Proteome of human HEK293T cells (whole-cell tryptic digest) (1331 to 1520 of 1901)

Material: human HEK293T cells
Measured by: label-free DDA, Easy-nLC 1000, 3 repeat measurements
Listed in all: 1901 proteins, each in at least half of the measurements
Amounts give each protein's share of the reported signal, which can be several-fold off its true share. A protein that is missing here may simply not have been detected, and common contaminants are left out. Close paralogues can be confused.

Gene	Accession	Description	Share (ppm)	Seen in
MAP2K2	P36507	Dual specificity mitogen-activated protein kinase kinase 2	40	3/3
SCAMP1	O15126	Secretory carrier-associated membrane protein 1	40	3/3
UBE2A	P49459	Ubiquitin-conjugating enzyme E2 A	39	2/3
PSMD10	O75832	26S proteasome non-ATPase regulatory subunit 10	39	3/3
REEP5	Q00765	Receptor expression-enhancing protein 5	39	3/3
NPC2	P61916	NPC intracellular cholesterol transporter 2	39	2/3
ARF5	P84085	ADP-ribosylation factor 5	39	3/3
DDX52	Q9Y2R4	Probable ATP-dependent RNA helicase DDX52	39	3/3
MAP1B	P46821	Microtubule-associated protein 1B	39	3/3
GTF2F1	P35269	General transcription factor IIF subunit 1	39	3/3
ACSL4	O60488	Long-chain-fatty-acid--CoA ligase 4	39	3/3
ATP1B1	P05026	Sodium/potassium-transporting ATPase subunit beta-1	39	3/3
AP3S1	Q92572	AP-3 complex subunit sigma-1	39	3/3
SH3BGRL	O75368	Adapter SH3BGRL	39	3/3
MORF4L2/MORF4L1	Q15014	Mortality factor 4-like protein 2	39	3/3
FIP1L1	Q6UN15	Pre-mRNA 3'-end-processing factor FIP1	38	3/3
RPRD1A	Q96P16	Regulation of nuclear pre-mRNA domain-containing protein 1A	38	2/3
PBDC1	Q9BVG4	Protein PBDC1	38	3/3
EIF2B4	Q9UI10	Translation initiation factor eIF2B subunit delta	38	3/3
CHLSN	Q9BRJ6	Protein cholesin	38	3/3
TMEM43	Q9BTV4	Transmembrane protein 43	37	3/3
NMD3	Q96D46	60S ribosomal export protein NMD3	37	3/3
PLEC	Q15149	Plectin	37	3/3
PCK2	Q16822	Phosphoenolpyruvate carboxykinase [GTP], mitochondrial	37	2/3
EXOSC6	Q5RKV6	Exosome complex component MTR3	37	3/3
RPAP3	Q9H6T3	RNA polymerase II-associated protein 3	37	3/3
APEH	P13798	Acylamino-acid-releasing enzyme	37	3/3
UBL5	Q9BZL1	Ubiquitin-like protein 5	37	3/3
XPO5	Q9HAV4	Exportin-5	37	3/3
MRPL9	Q9BYD2	Large ribosomal subunit protein bL9m	37	3/3
PNO1	Q9NRX1	RNA-binding protein PNO1	37	3/3
NRAS/HRAS/KRAS	P01111	GTPase NRas	37	3/3
DBNL	Q9UJU6	Drebrin-like protein	37	3/3
AP2M1	Q96CW1	AP-2 complex subunit mu	37	3/3
UBE2I	P63279	SUMO-conjugating enzyme UBC9	37	3/3
ENO2	P09104	Gamma-enolase	37	3/3
CLPX	O76031	ATP-dependent clpX-like chaperone, mitochondrial	37	3/3
HDAC2	Q92769	Histone deacetylase 2	36	3/3
FN1	P02751	Fibronectin	36	3/3
AKR1A1	P14550	Aldo-keto reductase family 1 member A1	36	3/3
SCFD1	Q8WVM8	Sec1 family domain-containing protein 1	36	3/3
COA6	Q5JTJ3	Cytochrome c oxidase assembly factor 6 homolog	36	3/3
PPIL1	Q9Y3C6	Peptidyl-prolyl cis-trans isomerase-like 1	36	3/3
AK1	P00568	Adenylate kinase isoenzyme 1	36	3/3
SH3GLB1	Q9Y371	Endophilin-B1	36	3/3
ARPC1B	O15143	Actin-related protein 2/3 complex subunit 1B	36	3/3
HSPBP1	Q9NZL4	Hsp70-binding protein 1	36	3/3
ZC3H11A	O75152	Zinc finger CCCH domain-containing protein 11A	36	3/3
UMPS	P11172	Uridine 5'-monophosphate synthase	35	3/3
CLASP2	O75122	CLIP-associating protein 2	35	3/3
MAPK14	Q16539	Mitogen-activated protein kinase 14	35	3/3
NCKAP1	Q9Y2A7	Nck-associated protein 1	35	3/3
MTA1	Q13330	Metastasis-associated protein MTA1	35	3/3
PUM2/PUM1	Q8TB72	Pumilio homolog 2	35	2/3
PMPCA	Q10713	Mitochondrial-processing peptidase subunit alpha	35	3/3
SF3A2	Q15428	Splicing factor 3A subunit 2	35	3/3
EXOSC7	Q15024	Exosome complex component RRP42	35	3/3
GLOD4	Q9HC38	Glyoxalase domain-containing protein 4	35	2/3
RAB3GAP1	Q15042	Rab3 GTPase-activating protein catalytic subunit	35	3/3
POLA1	P09884	DNA polymerase alpha catalytic subunit	35	3/3
ANXA7	P20073	Annexin A7	35	3/3
RFC5	P40937	Replication factor C subunit 5	35	3/3
UTP18	Q9Y5J1	U3 small nucleolar RNA-associated protein 18 homolog	34	3/3
MAGT1	Q9H0U3	Dolichyl-diphosphooligosaccharide--protein glycosyltransferase subunit MAGT1	34	2/3
UHRF1	Q96T88	E3 ubiquitin-protein ligase UHRF1	34	3/3
PTRH2	Q9Y3E5	Peptidyl-tRNA hydrolase 2, mitochondrial	34	3/3
PYM1	Q9BRP8	Partner of Y14 and mago	34	3/3
PSME2	Q9UL46	Proteasome activator complex subunit 2	34	3/3
HEBP2	Q9Y5Z4	Heme-binding protein 2	34	3/3
MIX23	Q4VC31	Protein MIX23	34	3/3
UCK2/UCK1	Q9BZX2	Uridine-cytidine kinase 2	34	3/3
PPID	Q08752	Peptidyl-prolyl cis-trans isomerase D	34	3/3
PPP3CA/PPP3CB/PPP3CC	Q08209	Protein phosphatase 3 catalytic subunit alpha	34	2/3
NDUFS5	O43920	NADH dehydrogenase [ubiquinone] iron-sulfur protein 5	34	3/3
ACACA/ACACB	Q13085	Acetyl-CoA carboxylase 1	34	3/3
AP1G1	O43747	AP-1 complex subunit gamma-1	34	3/3
PRKAG1	P54619	5'-AMP-activated protein kinase subunit gamma-1	34	3/3
SUPT5H	O00267	Transcription elongation factor SPT5	33	3/3
FAM136A	Q96C01	Protein FAM136A	33	3/3
RBM22	Q9NW64	Pre-mRNA-splicing factor RBM22	33	3/3
VBP1	P61758	Prefoldin subunit 3	33	3/3
ATXN2	Q99700	Ataxin-2	33	3/3
MTHFD2	P13995	Bifunctional methylenetetrahydrofolate dehydrogenase/cyclohydrolase, mitochondrial	33	3/3
NCLN	Q969V3	BOS complex subunit NCLN	33	3/3
KPNA4	O00629	Importin subunit alpha-3	33	3/3
DNTTIP2	Q5QJE6	Deoxynucleotidyltransferase terminal-interacting protein 2	33	3/3
MFAP1	P55081	Microfibrillar-associated protein 1	33	3/3
BOLA2	Q9H3K6	BolA-like protein 2	33	2/3
NAA10/NAA11	P41227	N-alpha-acetyltransferase 10	32	2/3
UBAP2	Q5T6F2	Ubiquitin-associated protein 2	32	3/3
IPO9	Q96P70	Importin-9	32	3/3
QNG1	Q5T6V5	Queuosine 5'-phosphate N-glycosylase/hydrolase	32	3/3
RAD50	Q92878	DNA repair protein RAD50	32	3/3
ADRM1	Q16186	Proteasomal ubiquitin receptor ADRM1	32	3/3
VPS25	Q9BRG1	Vacuolar protein-sorting-associated protein 25	32	3/3
NOL9	Q5SY16	Polynucleotide 5'-hydroxyl-kinase NOL9	32	3/3
MRPS22	P82650	Small ribosomal subunit protein mS22	32	3/3
ARL8A/ARL8B	Q96BM9	ADP-ribosylation factor-like protein 8A	32	2/3
ATP6V0D1	P61421	V-type proton ATPase subunit d 1	31	3/3
ANAPC7	Q9UJX3	Anaphase-promoting complex subunit 7	31	3/3
USP39	Q53GS9	Ubiquitin carboxyl-terminal hydrolase 39	31	2/3
TPM4	P67936	Tropomyosin alpha-4 chain	31	3/3
PRP4K	Q13523	Serine/threonine-protein kinase PRP4 homolog	31	3/3
RIOK1	Q9BRS2	Serine/threonine-protein kinase RIO1	31	3/3
SMARCB1	Q12824	SWI/SNF-related matrix-associated actin-dependent regulator of chromatin subfamily B member 1	31	3/3
NTPCR	Q9BSD7	Cancer-related nucleoside-triphosphatase	31	2/3
EHD1	Q9H4M9	EH domain-containing protein 1	31	3/3
OTUB2	Q96DC9	Ubiquitin thioesterase OTUB2	30	3/3
EPB41L3	Q9Y2J2	Band 4.1-like protein 3	30	3/3
GTF2B	Q00403	Transcription initiation factor IIB	30	3/3
PDLIM5	Q96HC4	PDZ and LIM domain protein 5	30	3/3
PDE12	Q6L8Q7	2',5'-phosphodiesterase 12	30	3/3
SEC23B	Q15437	Protein transport protein Sec23B	30	3/3
GSTK1	Q9Y2Q3	Glutathione S-transferase kappa 1	30	2/3
ZPR1	O75312	Zinc finger protein ZPR1	30	3/3
GMPPA	Q96IJ6	Mannose-1-phosphate guanylyltransferase regulatory subunit alpha	30	3/3
LAS1L	Q9Y4W2	Ribosomal biogenesis protein LAS1L	30	3/3
ANKFY1	Q9P2R3	Rabankyrin-5	30	3/3
CWC15	Q9P013	Spliceosome-associated protein CWC15 homolog	30	3/3
MRPS23	Q9Y3D9	Small ribosomal subunit protein mS23	30	3/3
FLNC	Q14315	Filamin-C	29	3/3
CCDC47	Q96A33	PAT complex subunit CCDC47	29	3/3
PAIP1	Q9H074	Polyadenylate-binding protein-interacting protein 1	29	3/3
LASP1	Q14847	LIM and SH3 domain protein 1	29	3/3
KRI1	Q8N9T8	Protein KRI1 homolog	29	3/3
ZNF638	Q14966	Zinc finger protein 638	29	3/3
TBL2	Q9Y4P3	Transducin beta-like protein 2	29	3/3
AKAP12	Q02952	A-kinase anchor protein 12	29	3/3
COLGALT1	Q8NBJ5	Procollagen galactosyltransferase 1	29	3/3
TLE3	Q04726	Transducin-like enhancer protein 3	29	2/3
DDX50	Q9BQ39	ATP-dependent RNA helicase DDX50	29	3/3
MRPS26	Q9BYN8	Small ribosomal subunit protein mS26	29	3/3
UBQLN2	Q9UHD9	Ubiquilin-2	29	3/3
ZC3HAV1L	Q96H79	Zinc finger CCCH-type antiviral protein 1-like	29	3/3
POLD2	P49005	DNA polymerase delta subunit 2	29	3/3
POLD1	P28340	DNA polymerase delta catalytic subunit	29	3/3
ACAD9	Q9H845	Complex I assembly factor ACAD9, mitochondrial	28	3/3
IGF2R	P11717	Cation-independent mannose-6-phosphate receptor	28	3/3
DHX37	Q8IY37	Probable ATP-dependent RNA helicase DHX37	28	3/3
PAPOLA	P51003	Poly(A) polymerase alpha	28	3/3
IK	Q13123	Protein Red	28	3/3
BLVRA	P53004	Biliverdin reductase A	28	3/3
PKN2	Q16513	Serine/threonine-protein kinase N2	28	3/3
ANXA1	P04083	Annexin A1	28	3/3
PSMD9	O00233	26S proteasome non-ATPase regulatory subunit 9	28	3/3
HIBCH	Q6NVY1	3-hydroxyisobutyryl-CoA hydrolase, mitochondrial	28	2/3
CNDP2	Q96KP4	Cytosolic non-specific dipeptidase	28	2/3
AAAS	Q9NRG9	Aladin	28	3/3
STX3	Q13277	Syntaxin-3	28	3/3
SELENBP1	Q13228	Methanethiol oxidase	28	3/3
MRPS35	P82673	Small ribosomal subunit protein mS35	28	3/3
LSM4	Q9Y4Z0	U6 snRNA-associated Sm-like protein LSm4	28	3/3
GAPVD1	Q14C86	GTPase-activating protein and VPS9 domain-containing protein 1	28	3/3
DDX42	Q86XP3	ATP-dependent RNA helicase DDX42	28	3/3
TBCE	Q15813	Tubulin-specific chaperone E	28	2/3
PAFAH1B2	P68402	Platelet-activating factor acetylhydrolase IB subunit alpha2	27	3/3
ARL3	P36405	ADP-ribosylation factor-like protein 3	27	2/3
EXOSC5	Q9NQT4	Exosome complex component RRP46	27	3/3
ACAT2	Q9BWD1	Acetyl-CoA acetyltransferase, cytosolic	27	3/3
LZTFL1	Q9NQ48	Leucine zipper transcription factor-like protein 1	27	3/3
BAG3	O95817	BAG family molecular chaperone regulator 3	27	3/3
MRPL1	Q9BYD6	Large ribosomal subunit protein uL1m	27	3/3
NOSIP	Q9Y314	Nitric oxide synthase-interacting protein	27	3/3
MYO6	Q9UM54	Unconventional myosin-VI	27	3/3
YY1	P25490	Transcriptional repressor protein YY1	27	3/3
DNPH1	O43598	5-hydroxymethyl-dUMP N-hydrolase	27	3/3
PRCC	Q92733	Proline-rich protein PRCC	27	3/3
PDXK	O00764	Pyridoxal kinase	27	3/3
SRRM1	Q8IYB3	Serine/arginine repetitive matrix protein 1	27	3/3
HP1BP3	Q5SSJ5	Heterochromatin protein 1-binding protein 3	27	3/3
COPS5	Q92905	COP9 signalosome complex subunit 5	26	3/3
POLR1G	O15446	DNA-directed RNA polymerase I subunit RPA34	26	3/3
DUS3L	Q96G46	tRNA-dihydrouridine(47) synthase [NAD(P)(+)]-like	26	3/3
PTCD3	Q96EY7	Small ribosomal subunit protein mS39	26	2/3
CHMP2B	Q9UQN3	Charged multivesicular body protein 2b	26	3/3
POLR2H	P52434	DNA-directed RNA polymerases I, II, and III subunit RPABC3	26	2/3
QKI	Q96PU8	KH domain-containing RNA-binding protein QKI	26	3/3
HEBP1	Q9NRV9	Heme-binding protein 1	26	2/3
NOB1	Q9ULX3	RNA-binding protein NOB1	26	2/3
STOM	P27105	Stomatin	26	3/3
NXF1	Q9UBU9	Nuclear RNA export factor 1	26	3/3
ARFIP2	P53365	Arfaptin-2	26	3/3
NSA2	O95478	Ribosome biogenesis protein NSA2 homolog	26	2/3
EIF2B1	Q14232	Translation initiation factor eIF2B subunit alpha	26	3/3
ARPC3	O15145	Actin-related protein 2/3 complex subunit 3	25	2/3
FKBP5	Q13451	Peptidyl-prolyl cis-trans isomerase FKBP5	25	3/3
PAPSS2	O95340	Bifunctional 3'-phosphoadenosine 5'-phosphosulfate synthase 2	25	3/3
TPP1	O14773	Tripeptidyl-peptidase 1	25	3/3
SREK1	Q8WXA9	Splicing regulatory glutamine/lysine-rich protein 1	25	3/3
MRPL48	Q96GC5	Large ribosomal subunit protein mL48	25	3/3